## TMOD3 (Tropomodulin 3), Felis catus

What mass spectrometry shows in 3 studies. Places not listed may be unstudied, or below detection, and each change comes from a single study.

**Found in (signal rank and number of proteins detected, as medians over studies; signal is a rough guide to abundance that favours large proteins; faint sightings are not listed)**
• skeletal muscle  no. 280 of 2100 (1 study)
• renal cortex  no. 400 of 2600 (1 study)
• renal medulla  no. 600 of 2400 (1 study)
• connective tissue  no. 720 of 1800 (1 study)
• oocytes  no. 1400 of 3200 (1 study)